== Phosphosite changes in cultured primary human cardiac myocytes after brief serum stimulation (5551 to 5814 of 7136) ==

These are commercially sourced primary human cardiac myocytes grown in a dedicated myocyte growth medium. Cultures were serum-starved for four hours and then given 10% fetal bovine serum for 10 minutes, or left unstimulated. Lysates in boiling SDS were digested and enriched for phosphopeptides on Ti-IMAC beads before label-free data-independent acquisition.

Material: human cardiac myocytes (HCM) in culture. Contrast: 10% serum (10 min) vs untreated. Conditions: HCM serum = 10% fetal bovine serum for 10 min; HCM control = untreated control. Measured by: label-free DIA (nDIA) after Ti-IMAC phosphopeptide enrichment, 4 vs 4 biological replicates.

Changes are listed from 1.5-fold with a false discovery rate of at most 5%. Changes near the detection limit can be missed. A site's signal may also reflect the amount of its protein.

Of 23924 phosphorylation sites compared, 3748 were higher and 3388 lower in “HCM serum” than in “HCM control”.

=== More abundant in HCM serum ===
gene	site	protein_id	protein	fold_change	same_direction_in
CDC23	T562	Q9UJX2	Cell division cycle protein 23 homolog	2.1×	4/4
PRICKLE3	S437	O43900	Prickle planar cell polarity protein 3	2×	4/4
RAB11FIP5	S282	Q9BXF6	Rab11 family-interacting protein 5	2×	4/4
RREB1	S161	Q92766	Ras-responsive element-binding protein 1	2×	4/4
PDLIM7	T161	Q9NR12	PDZ and LIM domain protein 7	2×	4/4
UCK1	S253	Q9HA47	Uridine-cytidine kinase 1	2×	4/4
ANKZF1	S675	Q9H8Y5	tRNA endonuclease ANKZF1	2×	4/4
SOX13	S310	Q9UN79	Transcription factor SOX-13	2×	4/4
RIN1	S210	Q13671	Ras and Rab interactor 1	2×	4/4
PAK2	S58	Q13177	Serine/threonine-protein kinase PAK 2	2×	4/4
MAPKBP1	S1314	O60336	Mitogen-activated protein kinase-binding protein 1	2×	4/4
KMT2A	S2938	Q03164	Histone-lysine N-methyltransferase 2A	2×	4/4
CIT	S1432	O14578	Citron Rho-interacting kinase	2×	4/4
KIAA1671	T1179	Q9BY89	Uncharacterized protein KIAA1671	2×	4/4
SPPL2B	S570	Q8TCT7	Signal peptide peptidase-like 2B	2×	4/4
TSC2	T1462	P49815	Tuberin	2×	4/4
EPB41	S560	P11171	Protein 4.1	2×	4/4
STAT2	S595	P52630	Signal transducer and activator of transcription 2	2×	4/4
PHKA2	S1044	P46019	Phosphorylase b kinase regulatory subunit alpha, liver isoform	2×	4/4
GBE1	T6	Q04446	1,4-alpha-glucan-branching enzyme	2×	4/4
MADD	S813	Q8WXG6	MAP kinase-activating death domain protein	2×	4/4
HNRNPLL	S61	Q8WVV9	Heterogeneous nuclear ribonucleoprotein L-like	2×	4/4
KIAA0930	S289	Q6ICG6	Uncharacterized protein KIAA0930	2×	4/4
MAP2	S821	P11137	Microtubule-associated protein 2	2×	4/4
GSDMD	S252	P57764	Gasdermin-D	2×	4/4
ADAM17	T735	P78536	Disintegrin and metalloproteinase domain-containing protein 17	2×	4/4
RBM33	S481	Q96EV2	RNA-binding protein 33	2×	4/4
IRS2	S679	Q9Y4H2	Insulin receptor substrate 2	2×	4/4
FCHSD2	S644	O94868	F-BAR and double SH3 domains protein 2	2×	4/4
SMARCA4	S1417	P51532	SWI/SNF-related matrix-associated actin-dependent regulator of chromatin subfamily A member 4	2×	4/4
DOK1	S291	Q99704	Docking protein 1	2×	4/4
KCTD12	S151	Q96CX2	BTB/POZ domain-containing protein KCTD12	2×	4/4
PARD3B	S141	Q8TEW8	Partitioning defective 3 homolog B	2×	4/4
TNKS1BP1	S1715	Q9C0C2	182 kDa tankyrase-1-binding protein	2×	4/4
SPIRE2	S440	Q8WWL2	Protein spire homolog 2	2×	4/4
MTCL1	S1434	Q9Y4B5	Microtubule cross-linking factor 1	2×	4/4
SOWAHC	S513	Q53LP3	Ankyrin repeat domain-containing protein SOWAHC	2×	4/4
WRNIP1	T116	Q96S55	ATPase WRNIP1	2×	4/4
FOXK1	S445	P85037	Forkhead box protein K1	2×	4/4
EPB41L5	S436	Q9HCM4	Band 4.1-like protein 5	2×	4/4
FAM168A	S6	Q92567	Protein FAM168A	2×	4/4
FLYWCH1	S192	Q4VC44	FLYWCH-type zinc finger-containing protein 1	2×	4/4
MAP4K3	S329	Q8IVH8	Mitogen-activated protein kinase kinase kinase kinase 3	2×	4/4
DENND5B	S178	Q6ZUT9	DENN domain-containing protein 5B	2×	4/4
CLASP2	S8	O75122	CLIP-associating protein 2	2×	4/4
NEK1	S299	Q96PY6	Serine/threonine-protein kinase Nek1	2×	4/4
PBXIP1	S43	Q96AQ6	Pre-B-cell leukemia transcription factor-interacting protein 1	2×	4/4
GJA1	S255	P17302	Gap junction alpha-1 protein	2×	4/4
SLC35G2	S409	Q8TBE7	Solute carrier family 35 member G2	2×	4/4
TARDBP	S292	Q13148	TAR DNA-binding protein 43	2×	4/4
NCK1	Y112	P16333	SH2/SH3 adapter protein NCK1	2×	4/4
PAK2	S197	Q13177	Serine/threonine-protein kinase PAK 2	2×	4/4
PROSER2	S215	Q86WR7	Proline and serine-rich protein 2	2×	4/4
NUP42	S347	O15504	Nucleoporin NUP42	2×	4/4
WIZ	S996	O95785	Protein Wiz	2×	4/4
RAPGEF1	S335	Q13905	Rap guanine nucleotide exchange factor 1	2×	4/4
NCOA2	S565	Q15596	Nuclear receptor coactivator 2	2×	4/4
SPEG	S453	Q15772	Striated muscle preferentially expressed protein kinase	2×	4/4
FOSL2	S83	P15408	Fos-related antigen 2	2×	4/4
ATF7	T101	P17544	Cyclic AMP-dependent transcription factor ATF-7	2×	4/4
ANKRD34A	T316	Q69YU3	Ankyrin repeat domain-containing protein 34A	2×	4/4
NLN	S32	Q9BYT8	Neurolysin, mitochondrial	2×	4/4
KIF1C	S990	O43896	Kinesin-like protein KIF1C	2×	4/4
SHROOM3	S242	Q8TF72	Protein Shroom3	2×	4/4
ZYX	S344	Q15942	Zyxin	2×	4/4
NOLC1	S686	Q14978	Nucleolar and coiled-body phosphoprotein 1	2×	4/4
ALYREF	S239	Q86V81	THO complex subunit 4	2×	4/4
NEMF	S831	O60524	Ribosome quality control complex subunit NEMF	2×	4/4
UBTD1	S164	Q9HAC8	Ubiquitin domain-containing protein 1	2×	4/4
EPRS1	S747	P07814	Bifunctional glutamate/proline--tRNA ligase	2×	4/4
MPRIP	S663	Q6WCQ1	Myosin phosphatase Rho-interacting protein	2×	4/4
WIZ	S983	O95785	Protein Wiz	2×	4/4
MAPKAPK2	T222	P49137	MAP kinase-activated protein kinase 2	2×	4/4
ELMO2	T338	Q96JJ3	Engulfment and cell motility protein 2	2×	4/4
DOCK7	S888	Q96N67	Dedicator of cytokinesis protein 7	2×	4/4
EIF6	S235	P56537	Eukaryotic translation initiation factor 6	2×	4/4
ASPM	S425	Q8IZT6	Abnormal spindle-like microcephaly-associated protein	2×	4/4
AHNAK2	S5497	Q8IVF2	Protein AHNAK2	2×	4/4
NUP35	S22	Q8NFH5	Nucleoporin NUP35	2×	4/4
WIPI2	S413	Q9Y4P8	WD repeat domain phosphoinositide-interacting protein 2	2×	4/4
SRGAP2	S1053	O75044	SLIT-ROBO Rho GTPase-activating protein 2	2×	4/4
PRR12	S386	Q9ULL5	Proline-rich protein 12	2×	4/4
CYP1B1	S122	Q16678	Cytochrome P450 1B1	2×	4/4
PDLIM5	S137	Q96HC4	PDZ and LIM domain protein 5	2×	4/4
MAP1B	S1362	P46821	Microtubule-associated protein 1B	2×	4/4
AHNAK	T5794	Q09666	Neuroblast differentiation-associated protein AHNAK	2×	4/4
TRIP12	S424	Q14669	E3 ubiquitin-protein ligase TRIP12	2×	4/4
THOC2	S1393	Q8NI27	THO complex subunit 2	2×	4/4
LUZP1	S820	Q86V48	Leucine zipper protein 1	2×	4/4
LIMD1	S240	Q9UGP4	LIM domain-containing protein 1	2×	4/4
AHNAK	S570	Q09666	Neuroblast differentiation-associated protein AHNAK	2×	4/4
RIOK3	S112	O14730	Serine/threonine-protein kinase RIO3	2×	4/4
UBE2O	S839	Q9C0C9	(E3-independent) E2 ubiquitin-conjugating enzyme	2×	4/4
TNS3	S1154	Q68CZ2	Tensin-3	2×	4/4
ANO6	S909	Q4KMQ2	Anoctamin-6	2×	4/4
SLC2A13	S17	Q96QE2	Proton myo-inositol cotransporter	2×	4/4
NUMB	S361	P49757	Protein numb homolog	2×	4/4
GIGYF2	S30	Q6Y7W6	GRB10-interacting GYF protein 2	2×	4/4
ATF2	T71	P15336	Cyclic AMP-dependent transcription factor ATF-2	2×	4/4
RICTOR	T1135	Q6R327	Rapamycin-insensitive companion of mTOR	2×	4/4
DNAJC9	S109	Q8WXX5	DnaJ homolog subfamily C member 9	2×	4/4
RAB11FIP5	S280	Q9BXF6	Rab11 family-interacting protein 5	2×	4/4
GOLGA4	S10	Q13439	Golgin subfamily A member 4	2×	4/4
TRAK2	S84	O60296	Trafficking kinesin-binding protein 2	2×	4/4
SLC2A6	S23	Q9UGQ3	Solute carrier family 2, facilitated glucose transporter member 6	2×	4/4
ARHGAP12	S262	Q8IWW6	Rho GTPase-activating protein 12	2×	4/4
NQO1	S82	P15559	NAD(P)H dehydrogenase [quinone] 1	2×	4/4
ATRIP	S518	Q8WXE1	ATR-interacting protein	2×	4/4
PJA2	S253	O43164	E3 ubiquitin-protein ligase Praja-2	2×	4/4
CRYBG3	S457	Q68DQ2	Very large A-kinase anchor protein	2×	4/4
TNS2	S1000	Q63HR2	Tensin-2	2×	4/4
MARCKS	S81	P29966	Myristoylated alanine-rich C-kinase substrate	2×	4/4
ARHGAP24	S530	Q8N264	Rho GTPase-activating protein 24	2×	4/4
MYO9A	S2294	B2RTY4	Unconventional myosin-IXa	2×	4/4
NHS	S1176	Q6T4R5	Actin remodeling regulator NHS	2×	4/4
CENPU	S194	Q71F23	Centromere protein U	2×	4/4
TNIK	S570	Q9UKE5	TRAF2 and NCK-interacting protein kinase	2×	4/4
LATS1	S278	O95835	Serine/threonine-protein kinase LATS1	2×	4/4
RERE	S679	Q9P2R6	Arginine-glutamic acid dipeptide repeats protein	2×	4/4
CRIM1	S1016	Q9NZV1	Cysteine-rich motor neuron 1 protein	2×	4/4
ESF1	T187 and/or S190 and/or T192	Q9H501	ESF1 homolog	2×	4/4
ERBB2	T701	P04626	Receptor tyrosine-protein kinase erbB-2	2×	4/4
TNS1	S1517	Q9HBL0	Tensin-1	2×	4/4
CAST	S133	P20810	Calpastatin	2×	4/4
SHROOM1	S188	Q2M3G4	Protein Shroom1	2×	4/4
NHSL3	S339	Q9P206	NHS-like protein 3	2×	4/4
TNKS1BP1	S1138	Q9C0C2	182 kDa tankyrase-1-binding protein	2×	4/4
RIN1	S11	Q13671	Ras and Rab interactor 1	2×	4/4
MYBBP1A	S1186	Q9BQG0	Myb-binding protein 1A	2×	4/4
IQGAP3	S1424	Q86VI3	Ras GTPase-activating-like protein IQGAP3	2×	4/4
HBP1	S402	O60381	HMG box-containing protein 1	2×	4/4
TNS1	S1024	Q9HBL0	Tensin-1	2×	4/4

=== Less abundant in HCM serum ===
gene	site	accession	protein	fold_change	same_direction_in
RAB6A	S184	P20340	Ras-related protein Rab-6A	1.8×	4/4
LUZP1	S1042	Q86V48	Leucine zipper protein 1	1.8×	4/4
PCDH7	S1011	O60245	Protocadherin-7	1.8×	4/4
ABI2	Y198	Q9NYB9	Abl interactor 2	1.8×	4/4
SIPA1L1	S1393	O43166	Signal-induced proliferation-associated 1-like protein 1	1.8×	4/4
AHNAK	S5884	Q09666	Neuroblast differentiation-associated protein AHNAK	1.8×	4/4
DCAF15	S310	Q66K64	DDB1- and CUL4-associated factor 15	1.8×	4/4
PTPN9	S324	P43378	Tyrosine-protein phosphatase non-receptor type 9	1.8×	4/4
RICTOR	T1332	Q6R327	Rapamycin-insensitive companion of mTOR	1.8×	4/4
MGA	S1457	Q8IWI9	MAX gene-associated protein	1.8×	4/4
PARG	S286	Q86W56	Poly(ADP-ribose) glycohydrolase	1.8×	4/4
C16orf86	Y316	Q6ZW13	Uncharacterized protein C16orf86	1.8×	4/4
LIMA1	S374	Q9UHB6	LIM domain and actin-binding protein 1	1.8×	4/4
NOTCH2	T1802	Q04721	Neurogenic locus notch homolog protein 2	1.8×	4/4
ABL1	T814	P00519	Tyrosine-protein kinase ABL1	1.8×	4/4
MAP1A	S2235	P78559	Microtubule-associated protein 1A	1.8×	4/4
OSBPL3	S437	Q9H4L5	Oxysterol-binding protein-related protein 3	1.8×	4/4
HEXIM2	S76	Q96MH2	Protein HEXIM2	1.8×	4/4
TJP1	S968	Q07157	Tight junction protein 1	1.8×	4/4
TULP3	S9	O75386	Tubby-related protein 3	1.8×	4/4
TP53BP1	S727	Q12888	TP53-binding protein 1	1.8×	4/4
PRICKLE2	S596	Q7Z3G6	Prickle-like protein 2	1.8×	4/4
CSRP1	S81	P21291	Cysteine and glycine-rich protein 1	1.8×	4/4
DNTTIP2	S117	Q5QJE6	Deoxynucleotidyltransferase terminal-interacting protein 2	1.8×	4/4
JAG1	S1210	P78504	Protein jagged-1	1.8×	4/4
CTNND1	S899	O60716	Catenin delta-1	1.8×	4/4
SPIRE1	Y737	Q08AE8	Protein spire homolog 1	1.8×	4/4
MPDZ	S488	O75970	Multiple PDZ domain protein	1.8×	4/4
RAB11FIP1	S435	Q6WKZ4	Rab11 family-interacting protein 1	1.8×	4/4
PLEKHG5	T177	O94827	Pleckstrin homology domain-containing family G member 5	1.8×	4/4
MYCT1	S129	Q8N699	Myc target protein 1	1.8×	4/4
DOCK6	S1343	Q96HP0	Dedicator of cytokinesis protein 6	1.8×	4/4
EIF4H	S21	Q15056	Eukaryotic translation initiation factor 4H	1.8×	4/4
CCDC9	T253	Q9Y3X0	Coiled-coil domain-containing protein 9	1.8×	4/4
MIDEAS	S700	Q6PJG2	Mitotic deacetylase-associated SANT domain protein	1.8×	4/4
CLASP2	S313	O75122	CLIP-associating protein 2	1.8×	4/4
CDC23	S588	Q9UJX2	Cell division cycle protein 23 homolog	1.8×	4/4
NAV1	S199	Q8NEY1	Neuron navigator 1	1.8×	4/4
ARHGEF40	S961	Q8TER5	Rho guanine nucleotide exchange factor 40	1.8×	4/4
CARD10	S571	Q9BWT7	Caspase recruitment domain-containing protein 10	1.8×	4/4
KDM3A	S445	Q9Y4C1	Lysine-specific demethylase 3A	1.8×	4/4
PDLIM4	S11	P50479	PDZ and LIM domain protein 4	1.8×	4/4
CRYBG3	S716	Q68DQ2	Very large A-kinase anchor protein	1.8×	4/4
FAM89B	S37	Q8N5H3	Leucine repeat adapter protein 25	1.8×	4/4
PLEKHA6	S455	Q9Y2H5	Pleckstrin homology domain-containing family A member 6	1.8×	4/4
DDX3X	S606	O00571	ATP-dependent RNA helicase DDX3X	1.8×	4/4
POMP	S96 and/or S97	Q9Y244	Proteasome maturation protein	1.8×	4/4
TNS1	S919	Q9HBL0	Tensin-1	1.8×	4/4
ZFYVE16	S635	Q7Z3T8	Zinc finger FYVE domain-containing protein 16	1.8×	4/4
MECP2	S401	P51608	Methyl-CpG-binding protein 2	1.8×	4/4
ZNF358	S453	Q9NW07	Zinc finger protein 358	1.8×	4/4
PEAK1	S1234	Q9H792	Inactive tyrosine-protein kinase PEAK1	1.8×	4/4
TNS1	S1239	Q9HBL0	Tensin-1	1.8×	4/4
SCRIB	S23	Q14160	Protein scribble homolog	1.8×	4/4
FUBP1	T153	Q96AE4	Far upstream element-binding protein 1	1.8×	4/4
ACVR2A	S184	P27037	Activin receptor type-2A	1.8×	4/4
AMOTL2	S667	Q9Y2J4	Angiomotin-like protein 2	1.8×	4/4
SRRM2	S510	Q9UQ35	Serine/arginine repetitive matrix protein 2	1.8×	4/4
SRRM2	S506	Q9UQ35	Serine/arginine repetitive matrix protein 2	1.8×	4/4
SRRM2	S508	Q9UQ35	Serine/arginine repetitive matrix protein 2	1.8×	4/4
SUGP2	S757	Q8IX01	SURP and G-patch domain-containing protein 2	1.8×	4/4
CAMSAP1	S1196	Q5T5Y3	Calmodulin-regulated spectrin-associated protein 1	1.8×	4/4
CTDSP1	S4	Q9GZU7	Carboxy-terminal domain RNA polymerase II polypeptide A small phosphatase 1	1.8×	4/4
LASP1	T68	Q14847	LIM and SH3 domain protein 1	1.8×	4/4
MAP2	T1613	P11137	Microtubule-associated protein 2	1.8×	4/4
ARHGEF17	T1991	Q96PE2	Rho guanine nucleotide exchange factor 17	1.8×	4/4
CTNNB1	S45	P35222	Catenin beta-1	1.8×	4/4
EIF4G2	T508	P78344	Eukaryotic translation initiation factor 4 gamma 2	1.8×	4/4
NHSL3	S858	Q9P206	NHS-like protein 3	1.8×	4/4
BMP2K	S1029	Q9NSY1	BMP-2-inducible protein kinase	1.8×	4/4
CABLES1	S168	Q8TDN4	CDK5 and ABL1 enzyme substrate 1	1.8×	4/4
OGT	S20	O15294	UDP-N-acetylglucosamine--peptide N-acetylglucosaminyltransferase 110 kDa subunit	1.8×	4/4
CIT	S1940	O14578	Citron Rho-interacting kinase	1.8×	4/4
ZNF106	S1302	Q9H2Y7	Zinc finger protein 106	1.8×	4/4
PHLDB2	S513	Q86SQ0	Pleckstrin homology-like domain family B member 2	1.8×	4/4
MPRIP	S292	Q6WCQ1	Myosin phosphatase Rho-interacting protein	1.8×	4/4
FOXK1	S416	P85037	Forkhead box protein K1	1.8×	4/4
PRKRA	S130	O75569	Interferon-inducible double-stranded RNA-dependent protein kinase activator A	1.8×	4/4
SLC35C2	S335	Q9NQQ7	Solute carrier family 35 member C2	1.8×	4/4
FASN	S2198	P49327	Fatty acid synthase	1.8×	4/4
DGCR8	S95	Q8WYQ5	Microprocessor complex subunit DGCR8	1.8×	4/4
CASKIN2	S695	Q8WXE0	Caskin-2	1.8×	4/4
CDC42EP4	S118	Q9H3Q1	Cdc42 effector protein 4	1.8×	4/4
CLIP2	T177	Q9UDT6	CAP-Gly domain-containing linker protein 2	1.8×	4/4
ICE1	T1642	Q9Y2F5	Little elongation complex subunit 1	1.8×	4/4
CEP170	S1198	Q5SW79	Centrosomal protein of 170 kDa	1.8×	4/4
SORBS2	S248	O94875	Sorbin and SH3 domain-containing protein 2	1.8×	4/4
GPRIN1	S95	Q7Z2K8	G protein-regulated inducer of neurite outgrowth 1	1.8×	4/4
CCDC88A	S233	Q3V6T2	Girdin	1.7×	4/4
SERBP1	S152	Q8NC51	SERPINE1 mRNA-binding protein 1	1.7×	4/4
RIPK1	S416	Q13546	Receptor-interacting serine/threonine-protein kinase 1	1.7×	4/4
PIKFYVE	S299	Q9Y2I7	1-phosphatidylinositol 3-phosphate 5-kinase	1.7×	4/4
PALLD	S1104	Q8WX93	Palladin	1.7×	4/4
CLIP3	S402	Q96DZ5	CAP-Gly domain-containing linker protein 3	1.7×	4/4
CD248	T752	Q9HCU0	Endosialin	1.7×	4/4
KIF26B	S1006	Q2KJY2	Kinesin-like protein KIF26B	1.7×	4/4
NAB2	S479	Q15742	NGFI-A-binding protein 2	1.7×	4/4
NCKAP5L	S735	Q9HCH0	Nck-associated protein 5-like	1.7×	4/4
SOD1	S108	P00441	Superoxide dismutase [Cu-Zn]	1.7×	4/4
AHNAK2	T423	Q8IVF2	Protein AHNAK2	1.7×	4/4
LIMA1	S362	Q9UHB6	LIM domain and actin-binding protein 1	1.7×	4/4
NEK4	S563	P51957	Serine/threonine-protein kinase Nek4	1.7×	4/4
TNRC6A	S1212	Q8NDV7	Trinucleotide repeat-containing gene 6A protein	1.7×	4/4
DDX3X	S102	O00571	ATP-dependent RNA helicase DDX3X	1.7×	4/4
SCRIB	S37	Q14160	Protein scribble homolog	1.7×	4/4
KLHL42	S171	Q9P2K6	Kelch-like protein 42	1.7×	4/4
ATG16L1	S269	Q676U5	Autophagy-related protein 16-1	1.7×	4/4
SVIP	S46	Q8NHG7	Small VCP/p97-interacting protein	1.7×	4/4
LRP1	T4460	Q07954	Prolow-density lipoprotein receptor-related protein 1	1.7×	4/4
RAPGEF2	S1080	Q9Y4G8	Rap guanine nucleotide exchange factor 2	1.7×	4/4
RPS6KA3	T365	P51812	Ribosomal protein S6 kinase alpha-3	1.7×	4/4
INPPL1	Y986	O15357	Phosphatidylinositol 3,4,5-trisphosphate 5-phosphatase 2	1.7×	4/4
SIX4	S44	Q9UIU6	Homeobox protein SIX4	1.7×	4/4
DLG5	S1334	Q8TDM6	Disks large homolog 5	1.7×	4/4
AAK1	S18	Q2M2I8	AP2-associated protein kinase 1	1.7×	4/4
LIMA1	S283	Q9UHB6	LIM domain and actin-binding protein 1	1.7×	4/4
LARP1	S774	Q6PKG0	La-related protein 1	1.7×	4/4
NHSL1	S1386	Q5SYE7	NHS-like protein 1	1.7×	4/4
DLGAP1	S431	O14490	Disks large-associated protein 1	1.7×	4/4
KIAA1671	S128	Q9BY89	Uncharacterized protein KIAA1671	1.7×	4/4
ARHGAP39	S366	Q9C0H5	Rho GTPase-activating protein 39	1.7×	4/4
MARK2	S456	Q7KZI7	Serine/threonine-protein kinase MARK2	1.7×	4/4
MAP4K4	S842	O95819	Mitogen-activated protein kinase kinase kinase kinase 4	1.7×	4/4
ERBIN	S872	Q96RT1	Erbin	1.7×	4/4
ASNSD1	S636	Q9NWL6	Asparagine synthetase domain-containing protein 1	1.7×	4/4
TANC1	S207	Q9C0D5	Protein TANC1	1.7×	4/4
ZFP91	S82	Q96JP5	E3 ubiquitin-protein ligase ZFP91	1.7×	4/4
ZFP91	S85	Q96JP5	E3 ubiquitin-protein ligase ZFP91	1.7×	4/4
TPX2	T369	Q9ULW0	Targeting protein for Xklp2	1.7×	4/4
UBR4	S178	Q5T4S7	E3 ubiquitin-protein ligase UBR4	1.7×	4/4
RALGAPA1	S797	Q6GYQ0	Ral GTPase-activating protein subunit alpha-1	1.7×	4/4
ATXN2L	S339	Q8WWM7	Ataxin-2-like protein	1.7×	4/4